## Equus caballus FGGY carbohydrate kinase domain containing (FGGY) [ENSECAP00000018904]

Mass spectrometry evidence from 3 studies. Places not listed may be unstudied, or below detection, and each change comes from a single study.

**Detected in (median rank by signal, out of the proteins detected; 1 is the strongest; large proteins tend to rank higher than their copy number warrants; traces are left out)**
• left ventricle — #1400 of 3600 (2 studies, 1000 to 1800)
• left atrium — #1400 of 3100 (3 studies, 1400 to 1600)
• right atrium — #1600 of 3900 (2 studies, 1300 to 2000)
• right ventricle — #1800 of 4600 (1 study)